# Polar acids and sugars in serum of children with Plasmodium falciparum malaria, LC-MS

Children from a rural Burkina Faso cohort enrolled free of infection were sampled again during blood-stage Plasmodium falciparum malaria. This part of the untargeted UPLC-MS/MS profiling, likely the hydrophilic-interaction method in negative mode, measures small polar acids, sugars and sugar alcohols in serum.

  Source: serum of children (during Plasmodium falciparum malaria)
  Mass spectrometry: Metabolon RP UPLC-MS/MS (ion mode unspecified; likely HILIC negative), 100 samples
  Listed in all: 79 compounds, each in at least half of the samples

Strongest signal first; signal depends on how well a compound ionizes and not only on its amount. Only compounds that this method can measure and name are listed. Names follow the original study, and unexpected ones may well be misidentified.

  Lactic acid
  Glucose
  3-Hydroxybutyric acid
  2-Hydroxybutyric acid or 2-Hydroxyisobutyric acid
  2-Hydroxyisovaleric acid
  Threonic acid
  Erythronic acid
  2-Oxoglutaric acid
  Glyceric acid
  Succinic acid
  Pyruvic acid
  Xanthine
  Fructose
  3-Hydroxyisobutyric acid | found in 85 of 100
  Mannose
  Glucuronic acid
  N-Acetylserine
  myo-Inositol
  2,3-Dihydroxybutyric acid
  Methylmalonic acid
  Ribonic acid
  3-Hydroxy-3-methylglutaric acid
  Gluconic acid
  N-Acetylalanine
  Ethylmalonic acid
  Ribulonic acid or Xylulonic acid | found in 77 of 100
  Arabonic acid or Xylonic acid
  3,4-Dihydroxybutyric acid
  Gulonic acid
  Mannonic acid
  alpha-Ketoglutaramate
  Fumaric acid
  Maleic acid
  Allantoin
  LPA 20:4
  2-Oxobutyric acid | found in 95 of 100
  FA 7:1;DC | found in 99 of 100
  Salicylic acid
  3-Hydroxyadipic acid | found in 98 of 100
  2-Keto-3-deoxygluconic acid | found in 98 of 100
  3-Methylglutaconic acid
  Orotic acid
  2-Isopropylmalic acid
  Phenylpyruvic acid
  Mannitol or Sorbitol
  LPA 18:2 | found in 99 of 100
  Glutaric acid
  Arabitol or Xylitol
  Arabinose | found in 99 of 100
  Erythritol | found in 96 of 100
  Orotidine
  2-Hydroxyheptanoic acid
  Succinimide
  Maltose | found in 97 of 100
  Methylsuccinic acid
  LPA 16:0 | found in 59 of 100
  Ribose | found in 83 of 100
  2-Hydroxyphenylacetic acid | found in 96 of 100
  Uracil
  Hydantoin-5-propionic acid | found in 97 of 100
  Dihydroorotic acid | found in 95 of 100
  Sebacic acid
  Quinic acid | found in 83 of 100
  3-Hydroxysebacic acid | found in 94 of 100
  LPA 18:1 | found in 65 of 100
  Suberic acid
  Xylose | found in 86 of 100
  Salicyluric acid | found in 97 of 100
  Galactonic acid | found in 57 of 100
  Gentisic acid | found in 76 of 100
  2,3-Dihydroxyisovaleric acid | found in 79 of 100
  2-Hydroxyadipic acid | found in 55 of 100
  Glycerophosphoglycerol | found in 95 of 100
  1-Methyluric acid | found in 83 of 100
  Ribitol
  Perfluorooctanesulfonic acid | found in 98 of 100
  3-Methyladipic acid | found in 55 of 100
  Homocitrulline | found in 89 of 100
  Cysteic acid | found in 78 of 100

Lactic acid and glucose lead by a wide margin. The ketone body 3-hydroxybutyric acid and 2-hydroxybutyric (or 2-hydroxyisobutyric) acid come next, ahead of threonic and erythronic acids, consistent with reduced food intake and altered energy metabolism during febrile illness.